## Receptor expression-enhancing protein (REEP5), Chlorocebus sabaeus

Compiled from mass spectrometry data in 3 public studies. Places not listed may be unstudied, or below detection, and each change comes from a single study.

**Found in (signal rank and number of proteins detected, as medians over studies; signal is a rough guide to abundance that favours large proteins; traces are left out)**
  Vero E6 cells (Chlorocebus sabaeus with Severe acute respiratory syndrome coronavirus 2) — rank 1800 of 5300 (2 studies, 1600 to 2000)
  Vero E6 cells — rank 2000 of 6100 (1 study)
  COS-7 cells — rank 2200 of 7900 (1 study)